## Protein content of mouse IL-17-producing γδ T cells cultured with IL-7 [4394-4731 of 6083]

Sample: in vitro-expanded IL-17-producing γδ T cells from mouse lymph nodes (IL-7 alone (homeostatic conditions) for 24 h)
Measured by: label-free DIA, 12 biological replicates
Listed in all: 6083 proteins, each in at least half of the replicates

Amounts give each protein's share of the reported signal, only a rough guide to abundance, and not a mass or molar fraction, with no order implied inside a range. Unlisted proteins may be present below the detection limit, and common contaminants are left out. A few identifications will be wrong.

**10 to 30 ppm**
Protein AAR2 homolog (Aar2) [Q9D2V5]; ATP-binding cassette sub-family A member 7 (Abca7) [Q91V24]; Acyl-coenzyme A thioesterase 8 (Acot8) [P58137]; Protein argonaute-1 (Ago1) [Q8CJG1]; Interferon-inducible protein AIM2 (Aim2) [Q91VJ1]; Adenylate kinase isoenzyme 6 (Ak6) [Q8VCP8]; Aldose reductase-related protein 2 (Akr1b8) [P45377]; CD166 antigen (Alcam) [Q61490]; GDP-Man:Man(3)GlcNAc(2)-PP-Dol alpha-1,2-mannosyltransferase (Alg11) [Q3TZM9]; Protein angel homolog 2 (Angel2) [Q8K1C0].
Anoctamin-10 (Ano10) [Q8BH79]; Anthrax toxin receptor 2 (Antxr2) [Q6DFX2]; Brefeldin A-inhibited guanine nucleotide-exchange protein 2 (Arfgef2) [A2A5R2]; Rho GTPase-activating protein 21 (Arhgap21) [Q6DFV3]; AT-rich interactive domain-containing protein 4A (Arid4a) [F8VPQ2]; ADP-ribosylation factor-like protein 2-binding protein (Arl2bp) [Q9D385]; Armadillo repeat-containing protein 7 (Armc7) [Q3UJZ3]; Activating signal cointegrator 1 complex subunit 2 (Ascc2) [Q91WR3]; Activating transcription factor 7-interacting protein 1 (Atf7ip) [Q7TT18]; Autophagy-related protein 2 homolog A (Atg2a) [Q6P4T0].
Renin receptor (Atp6ap2) [Q9CYN9]; Ataxin-3 (Atxn3) [Q9CVD2]; Cell death regulator Aven (Aven) [Q9D9K3]; BAR/IMD domain-containing adapter protein 2 (Baiap2) [Q8BKX1]; BCAS3 microtubule associated cell migration factor (Bcas3) [Q8CCN5]; Bcl-2-like protein 1 (Bcl2l1) [Q64373]; B-cell lymphoma 3 protein homolog (Bcl3) [Q9Z2F6]; Class E basic helix-loop-helix protein 40 (Bhlhe40) [O35185]; BRD4-interacting chromatin-remodeling complex-associated protein-like (Bicral) [Q8CHH5]; Biogenesis of lysosome-related organelles complex 1 subunit 4 (Bloc1s4) [Q8VED2].
BolA-like protein 1 (Bola1) [Q9D8S9]; BSD domain-containing protein 1 (Bsdc1) [Q80Y55]; Protein BTG1 (Btg1) [P62325]; C2 domain-containing protein 5 (C2cd5) [Q7TPS5]; Cullin-associated NEDD8-dissociated protein 2 (Cand2) [Q6ZQ73]; Soluble calcium-activated nucleotidase 1 (Cant1) [Q8VCF1]; Calpain-7 (Capn7) [Q9R1S8]; Calcium-regulated heat stable protein 1 (Carhsp1) [Q9CR86]; Caspase-2 (Casp2) [P29594]; Coiled-coil and C2 domain-containing protein 1A (Cc2d1a) [Q8K1A6].
Coiled-coil domain-containing protein 117 (Ccdc117) [Q6PB51]; Coiled-coil domain-containing protein 127 (Ccdc127) [Q3TC33]; Mitochondrial potassium channel (Ccdc51) [Q3URS9]; G2/mitotic-specific cyclin-B1 (Ccnb1) [P24860]; Cyclin-H (Ccnh) [Q61458]; Cyclin-L2 (Ccnl2) [Q9JJA7]; Cyclin-Y (Ccny) [Q8BGU5]; Codanin-1 (Cdan1) [Q8CC12]; Cell division cycle-associated protein 2 (Cdca2) [Q14B71]; Cell division cycle-associated protein 3 (Cdca3) [Q99M54].
Sororin (Cdca5) [Q9CPY3]; Centrosomal protein of 57 kDa (Cep57) [Q8CEE0]; Centrin-3 (Cetn3) [O35648]; Charged multivesicular body protein 6 (Chmp6) [P0C0A3]; Calcium and integrin-binding protein 1 (Cib1) [Q9Z0F4]; Dual specificity protein kinase CLK1 (Clk1) [P22518]; Bis(monoacylglycero)phosphate synthase CLN5 (Cln5) [Q3UMW8]; Cytokine-dependent hematopoietic cell linker (Clnk) [Q9QZE2]; Metal transporter CNNM3 (Cnnm3) [Q32NY4]; CCR4-NOT transcription complex subunit 6 (Cnot6) [Q8K3P5].
Cytochrome c oxidase assembly factor 7 (Coa7) [Q921H9]; COMM domain-containing protein 7 (Commd7) [Q8BG94]; COMM domain-containing protein 8 (Commd8) [Q9CZG3]; Cartilage oligomeric matrix protein (Comp) [Q9R0G6]; Cytochrome c oxidase subunit 7A1, mitochondrial (Cox7a1) [P56392]; Cytoplasmic polyadenylation element-binding protein 4 (Cpeb4) [Q7TN98]; Carboxypeptidase M (Cpm) [Q80V42]; Quinone oxidoreductase-like protein 1 (Cryzl1) [Q921W4]; Di-N-acetylchitobiase (Ctbs) [Q8R242]; Catenin alpha-1 (Ctnna1) [P26231].
Cullin-4A (Cul4a) [Q3TCH7]; Copper homeostasis protein cutC homolog (Cutc) [Q9D8X1]; Uncharacterized protein C6orf47 homolog (D17h6s53e) [Q9Z1R4]; Death domain-associated protein 6 (Daxx) [O35613]; DDB1- and CUL4-associated factor 11 (Dcaf11) [Q91VU6]; DDB1- and CUL4-associated factor 15 (Dcaf15) [Q6PFH3]; DDB1- and CUL4-associated factor 5 (Dcaf5) [Q80T85]; Dephospho-CoA kinase domain-containing protein (Dcakd) [Q8BHC4]; DENN domain-containing protein 11 (Dennd11) [Q3UHG7]; Dihydroorotate dehydrogenase (quinone), mitochondrial (Dhodh) [O35435].
ATP-dependent RNA helicase DHX33 (Dhx33) [Q80VY9]; Endoribonuclease Dicer (Dicer1) [Q8R418]; DIS3-like exonuclease 1 (Dis3l) [Q8C0S1]; DnaJ homolog subfamily C member 5 (Dnajc5) [P60904]; 2-(3-amino-3-carboxypropyl)histidine synthase subunit 2 (Dph2) [Q9CR25]; Sister chromatid cohesion protein DCC1 (DSCC1) [Q14AI0]; Dymeclin (Dym) [Q8CHY3]; Cytoplasmic dynein 1 light intermediate chain 2 (Dync1li2) [Q6PDL0]; ELL-associated factor 1 (Eaf1) [Q9D4C5]; Histone-lysine N-methyltransferase EHMT1 (Ehmt1) [Q5DW34].
Eukaryotic translation initiation factor 4E-binding protein 2 (Eif4ebp2) [P70445]; Alpha-endosulfine (Ensa) [P60840]; Ectonucleoside triphosphate diphosphohydrolase 5 (Entpd5) [Q9WUZ9]; Enhancer of polycomb homolog 1 (Epc1) [Q8C9X6]; General transcription and DNA repair factor IIH helicase subunit XPD (Ercc2) [O08811]; ERI1 exoribonuclease 3 (Eri3) [Q8C460]; N-acetyltransferase ESCO2 (Esco2) [Q8CIB9]; Oxaloacetate tautomerase Fahd2a, mitochondrial (Fahd2a) [Q3TC72]; Glycosaminoglycan xylosylkinase (Fam20b) [Q8VCS3]; Fanconi anemia group D2 protein homolog (Fancd2) [Q80V62].
F-BAR and double SH3 domains protein 2 (Fchsd2) [Q3USJ8]; Large ribosomal subunit protein mL64 (Gadd45gip1) [Q9CR59]; Polypeptide N-acetylgalactosaminyltransferase 6 (Galnt6) [Q8C7U7]; GRIP and coiled-coil domain-containing protein 1 (Gcc1) [Q9D4H2]; ADP-ribosylation factor-binding protein GGA3 (Gga3) [Q8BMI3]; Gamma-glutamylcyclotransferase (Ggct) [Q9D7X8]; GRB10-interacting GYF protein 1 (Gigyf1) [Q99MR1]; Guanine nucleotide-binding protein subunit alpha-11 (Gna11) [P21278]; Guanine nucleotide-binding protein subunit beta-4 (Gnb4) [P29387]; Guanine nucleotide-binding protein G(I)/G(S)/G(O) subunit gamma-10 (Gng10) [Q9CXP8].
Golgin subfamily A member 4 (Golga4) [Q91VW5]; Golgi SNAP receptor complex member 2 (Gosr2) [O35166]; G patch domain-containing protein 8 (Gpatch8) [A2A6A1]; G-protein coupled receptor 68 (Gpr68) [Q8BFQ3]; GSK3B-interacting protein (Gskip) [Q8BGR8]; 3-hydroxyanthranilate 3,4-dioxygenase (Haao) [Q78JT3]; Serine/threonine-protein kinase haspin (Haspin) [Q9Z0R0]; HEAT repeat-containing protein 6 (Heatr6) [Q6P1G0]; Methyltransferase HEMK2 (Hemk2) [Q6SKR2]; Protein Hikeshi (Hikeshi) [Q9DD02].
Protein HIRA (Hira) [Q61666]; Holliday junction recognition protein (Hjurp) [Q6PG16]; Helicase-like transcription factor (Hltf) [Q6PCN7]; BLOC-2 complex member HPS5 (Hps5) [P59438]; BLOC-2 complex member HPS6 (Hps6) [Q8BLY7]; Serine protease HTRA2, mitochondrial (Htra2) [Q9JIY5]; Protein-S-isoprenylcysteine O-methyltransferase (Icmt) [Q9EQK7]; Interleukin-18 receptor 1 (Il18r1) [Q61098]; Inhibitor of growth protein 1 (Ing1) [Q9QXV3]; Importin-8 (Ipo8) [Q7TMY7].
Interferon regulatory factor 2 (Irf2) [P23906]; Interferon regulatory factor 9 (Irf9) [Q61179]; Iron-sulfur cluster assembly 2 homolog, mitochondrial (Isca2) [Q9DCB8]; E3 ubiquitin-protein ligase Itchy (Itch) [Q8C863]; Integrin alpha-4 (Itga4) [Q00651]; Integrin beta-1-binding protein 1 (Itgb1bp1) [O35671]; Inositol 1,4,5-trisphosphate-gated calcium channel ITPR2 (Itpr2) [Q9Z329]; Transcription factor JunD (Jund) [P15066]; Katanin p60 ATPase-containing subunit A1 (Katna1) [Q9WV86]; ER lumen protein-retaining receptor 1 (Kdelr1) [Q99JH8].
Lysine-specific demethylase 4A (Kdm4a) [Q8BW72]; Lysine-specific demethylase 5A (Kdm5a) [Q3UXZ9]; Kinesin-like protein KIF26B (Kif26b) [Q7TNC6]; DNA/RNA-binding protein KIN17 (Kin) [Q8K339]; Kelch-like protein 6 (Klhl6) [Q6V595]; Kynurenine 3-monooxygenase (Kmo) [Q91WN4]; Histone-lysine N-methyltransferase 2A (Kmt2a) [P55200]; Kinase suppressor of Ras 1 (Ksr1) [Q61097]; Protein KTI12 homolog (Kti12) [Q9D1R2]; L-lactate dehydrogenase B chain (Ldhb) [P16125].
Galectin-related protein (Lgalsl) [Q8VED9]; Lon protease homolog 2, peroxisomal (Lonp2) [Q9DBN5]; Phosphatidate phosphatase LPIN1 (Lpin1) [Q91ZP3]; U7 snRNA-associated Sm-like protein LSm10 (Lsm10) [Q8QZX5]; Lymphocyte antigen 6C2 (Ly6c2) [P0CW03]; Endoplasmic reticulum mannosyl-oligosaccharide 1,2-alpha-mannosidase (Man1b1) [A2AJ15]; Dual specificity mitogen-activated protein kinase kinase 7 (Map2k7) [Q8CE90]; Mitogen-activated protein kinase kinase kinase 5 (Map3k5) [O35099]; Methyl-CpG-binding domain protein 3 (Mbd3) [Q9Z2D8]; Mediator of RNA polymerase II transcription subunit 10 (Med10) [Q9CXU0].
Mediator of RNA polymerase II transcription subunit 12 (Med12) [A2AGH6]; Mediator of RNA polymerase II transcription subunit 22 (Med22) [Q62276]; Malonyl-CoA decarboxylase, mitochondrial (Mlycd) [Q99J39]; Vacuolar fusion protein MON1 homolog A (Mon1a) [Q6PDG8]; Mortality factor 4-like protein 2 (Morf4l2) [Q9R0Q4]; Large ribosomal subunit protein mL48 (Mrpl48) [Q8JZS9]; Large ribosomal subunit protein mL55 (Mrpl55) [Q9CZ83]; Small ribosomal subunit protein uS15m (Mrps15) [Q9DC71]; Cytochrome c oxidase subunit 3 (mt-Co3) [P00416]; NADH-ubiquinone oxidoreductase chain 2 (mt-Nd2) [P03893].
Cytochrome c oxidase subunit 1 (Mtco1) [P00397]; Metal regulatory transcription factor 1 (Mtf1) [Q07243]; Methionine synthase (Mtr) [A6H5Y3]; Methionine synthase reductase (Mtrr) [Q8C1A3]; N-acylethanolamine-hydrolyzing acid amidase (Naaa) [Q9D7V9]; N-acylneuraminate-9-phosphatase (Nanp) [Q9CPT3]; Asparaginyl-tRNA synthetase (Nars2) [Q8BGV0]; Cytoplasmic protein NCK2 (Nck2) [O55033]; Nuclear receptor coactivator 7 (Ncoa7) [Q6DFV7]; NEDD4 family-interacting protein 1 (Ndfip1) [Q8R0W6].
Nuclear factor of activated T-cells 5 (Nfat5) [Q9WV30]; Neuroguidin (Ngdn) [Q9DB96]; NHL repeat-containing protein 3 (Nhlrc3) [Q8CCH2]; Deaminated glutathione amidase (Nit1) [Q8VDK1]; Nucleoside diphosphate kinase homolog 7 (Nme7) [Q9QXL8]; Nicotinamide/nicotinic acid mononucleotide adenylyltransferase 1 (Nmnat1) [Q9EPA7]; Nucleolar protein 10 (Nol10) [Q5RJG1]; Nucleolar protein 16 (Nop16) [Q9CPT5]; Nuclear receptor-binding factor 2 (Nrbf2) [Q8VCQ3]; Non-structural maintenance of chromosomes element 3 homolog (Nsmce3) [Q9CPR8].
Protein numb homolog (Numb) [Q9QZS3]; ADP-ribose glycohydrolase OARD1 (Oard1) [Q8R5F3]; N-glycosylase/DNA lyase (Ogg1) [O08760]; Protein PAXX (Paxx) [Q8K0Y7]; Programmed cell death protein 2 (Pdcd2) [P46718]; Peroxisomal trans-2-enoyl-CoA reductase (Pecr) [Q99MZ7]; Peroxisomal biogenesis factor 19 (Pex19) [Q8VCI5]; 6-phosphofructo-2-kinase/fructose-2,6-bisphosphatase 1 (Pfkfb1) [P70266]; CDP-diacylglycerol--glycerol-3-phosphate 3-phosphatidyltransferase, mitochondrial (Pgs1) [Q8BHF7]; Phagosome assembly factor 1 (Phaf1) [Q922R1].
Polyhomeotic-like protein 2 (Phc2) [Q9QWH1]; PHD finger protein 23 (Phf23) [Q8BSN5]; Pyridoxal phosphate phosphatase PHOSPHO2 (Phospho2) [Q9D9M5]; GPI alpha-1,4-mannosyltransferase I, stabilizing subunit (Pigx) [Q99LV7]; Type 1 phosphatidylinositol 4,5-bisphosphate 4-phosphatase (Pip4p1) [Q3TWL2]; Serine/threonine-protein kinase N2 (Pkn2) [Q8BWW9]; 1-phosphatidylinositol 4,5-bisphosphate phosphodiesterase gamma-2 (Plcg2) [Q8CIH5]; Mismatch repair endonuclease PMS2 (Pms2) [P54279]; DNA-directed RNA polymerase I subunit RPA2 (Polr1b) [P70700]; DNA-directed RNA polymerase III subunit RPC6 (Polr3f) [Q921X6].
Serine/threonine-protein phosphatase 6 regulatory subunit 2 (Ppp6r2) [Q8R3Q2]; Interferon-inducible double-stranded RNA-dependent protein kinase activator A (Prkra) [Q9WTX2]; Presenilin-2 (Psen2) [Q61144]; Tyrosine-protein phosphatase non-receptor type 18 (Ptpn18) [Q61152]; Tyrosine-protein phosphatase non-receptor type 23 (Ptpn23) [Q6PB44]; Tyrosine-protein phosphatase non-receptor type 4 (Ptpn4) [Q9WU22]; PX domain-containing protein kinase-like protein (Pxk) [Q8BX57]; Queuine tRNA-ribosyltransferase catalytic subunit 1 (Qtrt1) [Q9JMA2]; Rab9 effector protein with kelch motifs (Rabepk) [Q8VCH5]; Ral GTPase-activating protein subunit alpha-1 (Ralgapa1) [Q6GYP7].
Retinoic acid receptor alpha (Rara) [P11416]; Ras GTPase-activating protein 2 (Rasa2) [P58069]; RNA-binding protein 33 (Rbm33) [Q9CXK9]; RNA-binding protein 34 (Rbm34) [Q8C5L7]; Regulator of G-protein signaling 3 (Rgs3) [Q9DC04]; Rho-related GTP-binding protein RhoH (Rhoh) [Q9D3G9]; E3 ubiquitin-protein ligase RMND5A (Rmnd5a) [Q80YQ8]; E3 ubiquitin-protein ligase RNF123 (Rnf123) [Q5XPI3]; E3 ubiquitin-protein ligase RNF25 (Rnf25) [Q9QZR0]; Retinitis pigmentosa 9 protein homolog (rp9) [P97762].
RNA polymerase II-associated protein 1 (Rpap1) [Q80TE0]; Ribosome production factor 2 homolog (Rpf2) [Q9JJ80]; Large ribosomal subunit protein uL30-like 1 (Rpl7l1) [Q9D8M4]; Regulation of nuclear pre-mRNA domain-containing protein 1A (Rprd1a) [Q8VDS4]; Pseudouridylate synthase RPUSD4, mitochondrial (Rpusd4) [Q9CWX4]; Ribosomal RNA processing protein 36 homolog (Rrp36) [Q3UFY0]; RUN and FYVE domain-containing protein 1 (Rufy1) [Q8BIJ7]; Retinoic acid receptor RXR-beta (Rxrb) [P28704]; Sacsin (Sacs) [Q9JLC8]; Protein Smaug homolog 2 (Samd4b) [Q80XS6].
SR-related and CTD-associated factor 4 (Scaf4) [Q7TSH6]; Sodium channel modifier 1 (Scnm1) [Q8K136]; Protein SCO2 homolog, mitochondrial (Sco2) [Q8VCL2]; Selenoprotein K (Selenok) [Q9JLJ1]; Septin-5 (Septin5) [Q9Z2Q6]; Shugoshin 1 (Sgo1) [Q9CXH7]; SID1 transmembrane family member 2 (Sidt2) [Q8CIF6]; Serine/threonine-protein kinase SIK3 (Sik3) [Q6P4S6]; Long-chain fatty acid transport protein 6 (Slc27a6) [E9Q9W4]; Sodium/nucleoside cotransporter 2 (Slc28a2) [O88627].
Sodium-coupled neutral amino acid symporter 1 (Slc38a1) [Q8K2P7]; Metal cation symporter ZIP14 (Slc39a14) [Q75N73]; Sodium- and chloride-dependent taurine transporter (Slc6a6) [O35316]; Schlafen family member 9 (Slfn9) [B1ARD6]; Serine/threonine-protein kinase SMG1 (Smg1) [Q8BKX6]; Telomerase-binding protein EST1A (Smg6) [P61406]; Small integral membrane protein 20 (Smim20) [D3Z7Q2]; Beta-1-syntrophin (Sntb1) [Q99L88]; Sorting nexin-20 (Snx20) [Q9D2Y5]; Cytospin-B (Specc1) [Q5SXY1].
Protein spinster homolog 1 (Spns1) [Q8R0G7]; Steroid receptor RNA activator 1 (Sra1) [Q80VJ2]; Polyprenal reductase (Srd5a3) [Q9WUP4]; Protein SSXT (Ss18) [Q62280]; AMSH-like protease (Stambpl1) [Q76N33]; Serine/threonine-protein kinase STK11 (Stk11) [Q9WTK7]; Syntaxin-16 (Stx16) [Q8BVI5]; Syntaxin-17 (Stx17) [Q9D0I4]; Syntaxin-18 (Stx18) [Q8VDS8]; Syntaxin-6 (Stx6) [Q9JKK1].
SURP and G-patch domain-containing protein 1 (Sugp1) [Q8CH02]; SUN domain-containing protein 1 (Sun1) [Q9D666]; Surfeit locus protein 6 (Surf6) [P70279]; Histone-lysine N-methyltransferase SUV39H1 (Suv39h1) [O54864]; Switch-associated protein 70 (Swap70) [Q6A028]; Synapse-associated protein 1 (Syap1) [Q9D5V6]; Synergin gamma (Synrg) [Q5SV85]; SUZ RNA-binding domain-containing (Szrd1) [Q6NXN1]; Transcription initiation factor TFIID subunit 5 (Taf5) [Q8C092]; Transcription initiation factor TFIID subunit 6 (Taf6) [Q62311].
TAF6-like RNA polymerase II p300/CBP-associated factor-associated factor 65 kDa subunit 6L (Taf6l) [Q8R2K4]; Transcription initiation factor TFIID subunit 7 (Taf7) [Q9R1C0]; RISC-loading complex subunit TARBP2 (Tarbp2) [P97473]; Protein TASOR (Tasor) [Q69ZR9]; TBC1 domain family member 5 (Tbc1d5) [Q80XQ2]; T-box transcription factor TBX21 (Tbx21) [Q9JKD8]; Telomere length regulation protein TEL2 homolog (Telo2) [Q9DC40]; Telomeric repeat-binding factor 2-interacting protein 1 (Terf2ip) [Q91VL8]; Transforming growth factor-beta-induced protein ig-h3 (Tgfbi) [P82198]; tRNA (32-2'-O)-methyltransferase regulator THADA (Thada) [A8C756].
Protein THEM6 (Them6) [Q80ZW2]; Cytotoxic granule associated RNA binding protein TIA1 (Tia1) [P52912]; Rho guanine nucleotide exchange factor TIAM1 (Tiam1) [Q60610]; Mitochondrial import inner membrane translocase subunit Tim9 (Timm9) [Q9WV98]; Endosomal/lysosomal proton channel TMEM175 (Tmem175) [Q9CXY1]; Transmembrane protein 41B (Tmem41b) [Q8K1A5]; Tumor necrosis factor alpha-induced protein 3 (Tnfaip3) [Q60769]; Traf2 and NCK-interacting protein kinase (Tnik) [P83510]; Target of Myb1 membrane trafficking protein (Tom1) [O88746]; DNA topoisomerase 2-binding protein 1 (Topbp1) [Q6ZQF0].
Transcriptional-regulating factor 1 (Trerf1) [Q8BXJ2]; Transcription intermediary factor 1-alpha (Trim24) [Q64127]; E3 ubiquitin-protein ligase TRIM34A (Trim34a) [Q99PP6]; tRNA methyltransferase 10 homolog A (Trmt10a) [Q8C1Z8]; Tetratricopeptide repeat protein 27 (Ttc27) [Q8CD92]; Tetratricopeptide repeat protein 39C (Ttc39c) [Q8VE09]; Tetratricopeptide repeat protein 4 (Ttc4) [Q8R3H9]; Tetratricopeptide repeat protein 7A (Ttc7a) [Q8BGB2]; Tubby-related protein 3 (Tulp3) [O88413]; Gamma-taxilin (Txlng) [Q8BHN1].
Thioredoxin, mitochondrial (Txn2) [P97493]; UDP-N-acetylhexosamine pyrophosphorylase (Uap1) [Q91YN5]; Ubiquitin-associated domain-containing protein 2 (Ubac2) [Q8R1K1]; UBX domain-containing protein 6 (Ubxn6) [Q99PL6]; Ubiquitin carboxyl-terminal hydrolase isozyme L1 (Uchl1) [Q9R0P9]; Uridine-cytidine kinase 1 (Uck1) [P52623]; Ufm1-specific protease 2 (Ufsp2) [Q99K23]; Ubiquitin-related modifier 1 (Urm1) [Q9D2P4]; Ubiquitin carboxyl-terminal hydrolase 34 (Usp34) [Q6ZQ93]; U3 small nucleolar RNA-associated protein 25 homolog (Utp25) [Q8BTT6].
Something about silencing protein 10 (Utp3) [Q9JI13]; Vesicle-associated membrane protein 7 (Vamp7) [P70280]; Valine--tRNA ligase, mitochondrial (Vars2) [Q3U2A8]; Protein virilizer homolog (Virma) [A2AIV2]; Vacuolar protein sorting-associated protein 54 (Vps54) [Q5SPW0]; WW domain-containing adapter protein with coiled-coil (Wac) [Q924H7]; WW domain-binding protein 4 (Wbp4) [Q61048]; WD repeat-containing protein 11 (Wdr11) [Q8K1X1]; WD repeat-containing protein 55 (Wdr55) [Q9CX97]; Integrator complex assembly factor WDR73 (Wdr73) [Q9CWR1].
Xaa-Pro aminopeptidase 3 (Xpnpep3) [B7ZMP1]; Splicing factor YJU2 (Yju2) [Q9D6J3]; Zinc finger CCCH domain-containing protein 14 (Zc3h14) [Q8BJ05]; Zinc finger E-box-binding homeobox 2 (Zeb2) [Q9R0G7]; Zinc finger CCCH-type with G patch domain-containing protein (Zgpat) [Q8VDM1]; Zinc finger MYM-type protein 2 (Zmym2) [Q9CU65]; Zinc finger protein 593 (Znf593) [Q9DB42]; E3 ubiquitin-protein ligase ZNRF1 (Znrf1) [Q91V17].